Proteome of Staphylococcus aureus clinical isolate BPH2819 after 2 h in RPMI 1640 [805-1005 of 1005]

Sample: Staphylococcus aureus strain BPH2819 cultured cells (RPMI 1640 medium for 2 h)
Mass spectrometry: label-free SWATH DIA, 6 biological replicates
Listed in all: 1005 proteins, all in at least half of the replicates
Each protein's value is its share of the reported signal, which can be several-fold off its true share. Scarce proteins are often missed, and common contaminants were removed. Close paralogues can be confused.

805. nfrA NADPH-dependent oxidoreductase	53 ppm
806. SACOL1399 Probable tautomerase SACOL1399	52 ppm
807. ribBA Riboflavin biosynthesis protein RibBA	52 ppm
808. SACOL1500 zinc metallopeptidase	51 ppm
809. SACOL2583 N-acetyltransferase	51 ppm
810. sun 16S rRNA (cytosine(967)-C(5))-methyltransferase RsmB	50 ppm
811. SACOL1680 UPF0337 protein SACOL1680	50 ppm
812. SACOL1768 GAF domain-containing protein	50 ppm
813. SACOL0433 mechanosensitive ion channel family protein	50 ppm
814. oppD ABC transporter ATP-binding protein	50 ppm
815. SACOL2667 cysteine hydrolase	49 ppm
816. SACOL1667 U32 family peptidase	49 ppm
817. gcvT Aminomethyltransferase	49 ppm
818. SACOL1455 Probable CtpA-like serine protease	49 ppm
819. sle1 N-acetylmuramoyl-L-alanine amidase sle1	48 ppm
820. tarJ ribitol-5-phosphate dehydrogenase	48 ppm
821. ybeY Endoribonuclease YbeY	48 ppm
822. SACOL0454 L-cystine transporter	48 ppm
823. SACOL1570 Asp23/Gls24 family envelope stress response protein	48 ppm
824. SACOL0410 NAD(P)H-dependent oxidoreductase	47 ppm
825. SACOL0196 Gfo/Idh/MocA family oxidoreductase	47 ppm
826. SACOL0640 FAD-containing oxidoreductase	47 ppm
827. mfd Transcription-repair-coupling factor	47 ppm
828. mutS2 Endonuclease MutS2	47 ppm
829. SACOL1479 5'-3' exonuclease	47 ppm
830. SACOL2735 nucleoid occlusion protein	46 ppm
831. SACOL0659 Cytosolic protein	46 ppm
832. cydA cytochrome ubiquinol oxidase subunit I	45 ppm
833. SACOL2004 Uncharacterized leukocidin-like protein 1	45 ppm
834. pnbA carboxylesterase/lipase family protein	44 ppm
835. SACOL2315 Uncharacterized protein	44 ppm
836. ansA asparaginase	44 ppm
837. radA DNA repair protein RadA	44 ppm
838. coaW Type II pantothenate kinase	44 ppm
839. SACOL2335 ABC transporter ATP-binding protein	44 ppm
840. SACOL2489 single-stranded DNA-binding protein	43 ppm
841. SACOL1499 NTP pyrophosphohydrolase MazG-like domain-containing protein	43 ppm
842. trmD tRNA (guanine-N(1)-)-methyltransferase	43 ppm
843. SACOL0995 peptide ABC transporter substrate-binding protein	43 ppm
844. SACOL1617 tRNA (adenine-N(1))-methyltransferase	43 ppm
845. SACOL1446 YozC	42 ppm
846. SACOL1503 TPR domain protein	42 ppm
847. SACOL0595 amidohydrolase	42 ppm
848. SACOL0477 restriction endonuclease subunit S	42 ppm
849. azo1 FMN-dependent NADPH-azoreductase	41 ppm
850. rpmF Large ribosomal subunit protein bL32	41 ppm
851. SACOL1653 ribosome biogenesis GTPase YqeH	41 ppm
852. SACOL2169 staphyloferrin A synthetase SfaB	41 ppm
853. msrR Regulatory protein MsrR	41 ppm
854. SACOL0851 DUF5067 domain-containing protein	41 ppm
855. SACOL2596 amidohydrolase	41 ppm
856. SACOL2461 iron export ABC transporter permease subunit FetB	40 ppm
857. est carboxylesterase	40 ppm
858. folK 2-amino-4-hydroxy-6-hydroxymethyldihydropteridine diphosphokinase	40 ppm
859. SACOL0003 S4 domain-containing protein YaaA	39 ppm
860. SACOL1106 UPF0223 protein SACOL1106	39 ppm
861. dus Probable tRNA-dihydrouridine synthase	38 ppm
862. rbsK Ribokinase	38 ppm
863. SACOL2566 DUF536 domain-containing protein	38 ppm
864. mgt Monofunctional glycosyltransferase	38 ppm
865. SACOL1893 ABC transporter ATP-binding protein	37 ppm
866. sepF Cell division protein SepF	37 ppm
867. SACOL2391 GAF domain-containing protein	37 ppm
868. SACOL1133 16S rRNA (guanine(966)-N(2))-methyltransferase RsmD	37 ppm
869. mraZ Transcriptional regulator MraZ	36 ppm
870. isdH Iron-regulated surface determinant protein H	36 ppm
871. SACOL2497 Uncharacterized lipoprotein SACOL2497	36 ppm
872. esaA Type VII secretion system accessory factor EsaA	36 ppm
873. asd aspartate-semialdehyde dehydrogenase	36 ppm
874. nagB Glucosamine-6-phosphate deaminase	36 ppm
875. proC Pyrroline-5-carboxylate reductase	36 ppm
876. SACOL2245 GNAT family N-acetyltransferase	36 ppm
877. SACOL2465 type II toxin-antitoxin system Phd/YefM family antitoxin	35 ppm
878. folC bifunctional folylpolyglutamate synthase/dihydrofolate synthase	35 ppm
879. topB DNA topoisomerase 3	35 ppm
880. secY Protein translocase subunit SecY	35 ppm
881. nanA N-acetylneuraminate lyase	35 ppm
882. SACOL2041 tRNA (adenosine(37)-N6)-threonylcarbamoyltransferase complex ATPase subunit type 1 TsaE	34 ppm
883. putA proline dehydrogenase	34 ppm
884. fib Fibrinogen-binding protein	34 ppm
885. thiM Hydroxyethylthiazole kinase	34 ppm
886. cysJ assimilatory sulfite reductase (NADPH) flavoprotein subunit	34 ppm
887. clpL ATP-dependent Clp protease ATP-binding subunit ClpL	34 ppm
888. rnc Ribonuclease 3	33 ppm
889. rimP Ribosome maturation factor RimP	33 ppm
890. SACOL0656 flavodoxin family protein	33 ppm
891. SACOL0391 alpha/beta hydrolase	33 ppm
892. SACOL0120 GntR family transcriptional regulator	33 ppm
893. argH Argininosuccinate lyase	33 ppm
894. glpP glycerol-3-phosphate responsive antiterminator	33 ppm
895. serA phosphoglycerate dehydrogenase	33 ppm
896. fnbA Fibronectin-binding protein A	33 ppm
897. SACOL1621 transcriptional regulator	32 ppm
898. SACOL2196 Uncharacterized hydrolase SACOL2196	32 ppm
899. SACOL0395 glycine cleavage system protein H	32 ppm
900. phoP response regulator transcription factor	32 ppm
901. SACOL0058 TIGR04141 family sporadically distributed protein	32 ppm
902. hptR Transcriptional regulatory protein HptR	32 ppm
903. SACOL0422 ABC transporter ATP-binding protein	31 ppm
904. SACOL1065 polyisoprenyl-teichoic acid--peptidoglycan teichoic acid transferase	31 ppm
905. rimM Ribosome maturation factor RimM	30 ppm
906. thiI Probable tRNA sulfurtransferase	30 ppm
907. SACOL2316 PTS alpha-glucoside transporter subunit IIBC	30 ppm
908. recJ single-stranded-DNA-specific exonuclease RecJ	29 ppm
909. gntK gluconokinase	29 ppm
910. SACOL0930 DUF86 domain-containing protein	29 ppm
911. tcaA Membrane-associated protein TcaA	29 ppm
912. SACOL0409 LLM class flavin-dependent oxidoreductase	28 ppm
913. SACOL0164 non-ribosomal peptide synthetase	28 ppm
914. lyrA Lysostaphin resistance protein A	28 ppm
915. fnbB fibronectin-binding protein FnbB	28 ppm
916. isdI Heme oxygenase (staphylobilin-producing) 2	27 ppm
917. hutI Imidazolonepropionase	27 ppm
918. treC alpha,alpha-phosphotrehalase	27 ppm
919. ruvB Holliday junction branch migration complex subunit RuvB	27 ppm
920. SACOL1941 YihY/virulence factor BrkB family protein	26 ppm
921. SACOL1905 response regulator transcription factor	26 ppm
922. SACOL2570 Putative acetyltransferase SACOL2570	26 ppm
923. fmtA Teichoic acid D-alanine hydrolase	26 ppm
924. ltaS Lipoteichoic acid synthase	26 ppm
925. SACOL1327 aminotransferase class I/II-fold pyridoxal phosphate-dependent enzyme	25 ppm
926. SACOL2115 transcriptional regulator	24 ppm
927. moaE Molybdopterin synthase catalytic subunit	24 ppm
928. SACOL1654 YqeG family HAD IIIA-type phosphatase	24 ppm
929. SACOL0573 PIN/TRAM domain-containing protein	24 ppm
930. SACOL0718 ABC transporter ATP-binding protein	24 ppm
931. ispA polyprenyl synthetase family protein	24 ppm
932. prmA Ribosomal protein L11 methyltransferase	23 ppm
933. SACOL1629 Iron transporter	23 ppm
934. SACOL2171 staphyloferrin A synthetase SfaD	23 ppm
935. addA ATP-dependent helicase/nuclease subunit A	23 ppm
936. SACOL2591 NmrA/HSCARG family protein	23 ppm
937. SACOL2638 NAD(P)-binding protein	22 ppm
938. gapR sugar-binding transcriptional regulator	22 ppm
939. SACOL2448 2-dehydropantoate 2-reductase	22 ppm
940. SACOL2002 77 kDa membrane protein	22 ppm
941. SACOL2462 ATP-binding cassette domain-containing protein	22 ppm
942. rpoF RNA polymerase sigma factor SigB	21 ppm
943. SACOL0239 CDP-glycerol glycerophosphotransferase family protein	21 ppm
944. SACOL1705 DUF4930 family protein	21 ppm
945. birA biotin--[acetyl-CoA-carboxylase] ligase	21 ppm
946. SACOL0747 GTP-binding protein	21 ppm
947. manA2 mannose-6-phosphate isomerase, class I	21 ppm
948. SACOL0427 cyclase family protein	21 ppm
949. SACOL0479 FKLRK protein	21 ppm
950. SACOL1752 CBS domain-containing protein	21 ppm
951. SACOL0456 Uncharacterized protein	20 ppm
952. rqcH fibronectin-binding domain-containing protein	20 ppm
953. SACOL1927 metal-dependent hydrolase	20 ppm
954. ung Uracil-DNA glycosylase	19 ppm
955. manA1 class I mannose-6-phosphate isomerase	19 ppm
956. SACOL0176 DUF871 domain-containing protein	18 ppm
957. SACOL2317 MurR/RpiR family transcriptional regulator	18 ppm
958. SACOL1916 transporter substrate-binding domain-containing protein	18 ppm
959. SACOL1616 GTP cyclohydrolase 1 type 2 homolog	18 ppm
960. aroE Shikimate dehydrogenase (NADP(+))	18 ppm
961. SACOL2439 Lipoprotein, putative	18 ppm
962. SACOL2651 esterase family protein	18 ppm
963. SACOL2567 TetR/AcrR family transcriptional regulator	17 ppm
964. mobA Probable molybdenum cofactor guanylyltransferase	17 ppm
965. trpB Tryptophan synthase beta chain	17 ppm
966. SACOL1085 ABC transporter ATP-binding protein	17 ppm
967. nanE Putative N-acetylmannosamine-6-phosphate 2-epimerase	16 ppm
968. mobB molybdopterin-guanine dinucleotide biosynthesis protein B	16 ppm
969. SACOL0688 metal ABC transporter substrate-binding protein	16 ppm
970. SACOL2040 tRNA (adenosine(37)-N6)-threonylcarbamoyltransferase complex dimerization subunit type 1 TsaB	16 ppm
971. SACOL0198 sugar phosphate isomerase/epimerase	16 ppm
972. SACOL1840 S9 family peptidase	15 ppm
973. SACOL0192 sn-glycerol-3-phosphate ABC transporter ATP-binding protein UgpC	15 ppm
974. drp35 Lactonase drp35	15 ppm
975. SACOL0874 nitroreductase	15 ppm
976. mutL DNA mismatch repair protein MutL	15 ppm
977. SACOL1491 YpoC-like domain-containing protein	14 ppm
978. SACOL1111 spermidine/putrescine ABC transporter substrate-binding protein	14 ppm
979. rsgA Small ribosomal subunit biogenesis GTPase RsgA	14 ppm
980. SACOL2313 HAD family hydrolase	13 ppm
981. SACOL0065 type II sulfide:quinone oxidoreductase Sqr	13 ppm
982. pbp4 D-alanyl-D-alanine carboxypeptidase	13 ppm
983. SACOL0849 Uncharacterized protein	13 ppm
984. nrdR Transcriptional repressor NrdR	13 ppm
985. recQ1 DNA helicase RecQ	13 ppm
986. SACOL0549 nucleotide pyrophosphohydrolase	13 ppm
987. isdE High-affinity heme uptake system protein IsdE	12 ppm
988. ftsK DNA translocase FtsK	12 ppm
989. SACOL0888 Pathogenicity island, lipoprotein, putative	12 ppm
990. recD2 ATP-dependent RecD-like DNA helicase	12 ppm
991. SACOL2127 membrane protein	11 ppm
992. perR Peroxide-responsive repressor PerR	10 ppm
993. SACOL2551 acyl-CoA thioesterase	10 ppm
994. rsmG Ribosomal RNA small subunit methyltransferase G	9.8 ppm
995. aroB 3-dehydroquinate synthase	9.7 ppm
996. SACOL1903 UPF0754 membrane protein SACOL1903	9.5 ppm
997. miaA tRNA dimethylallyltransferase	9.4 ppm
998. SACOL0496 DUF2294 domain-containing protein	9.3 ppm
999. SACOL0692 M50 family peptidase	9.2 ppm
1000. SACOL1201 YggS family pyridoxal phosphate-dependent enzyme	8.7 ppm
1001. SACOL1944 transporter	7.3 ppm
1002. SACOL0940 DUF1462 family protein	7.2 ppm
1003. SACOL2650 MarR family transcriptional regulator	7.2 ppm
1004. gatD Lipid II isoglutaminyl synthase (glutamine-hydrolyzing) subunit GatD	6.6 ppm
1005. SACOL1846 calcium-binding protein	5.8 ppm